**NCU06560 HTH APSES-type domain-containing protein, Neurospora crassa**

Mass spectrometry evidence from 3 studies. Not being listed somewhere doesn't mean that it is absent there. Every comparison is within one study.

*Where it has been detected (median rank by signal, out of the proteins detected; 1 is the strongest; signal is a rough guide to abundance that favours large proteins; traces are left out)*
conidia; rank 520 of 3600 (1 study)
mycelium; rank 840 of 3600 (1 study)
cultured cells; rank 1300 of 3200 (2 studies, 1100 to 1500)